**GLYMA_09G240800 – Thioredoxin domain-containing protein in Glycine max**

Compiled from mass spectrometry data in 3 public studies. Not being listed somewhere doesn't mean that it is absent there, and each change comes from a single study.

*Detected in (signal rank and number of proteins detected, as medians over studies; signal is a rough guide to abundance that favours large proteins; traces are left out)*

• root: no. 1600 of 5500 (1 study)
• alternative protein food: no. 2000 of 4300 (1 study)
• leaf: no. 4900 of 7200 (1 study)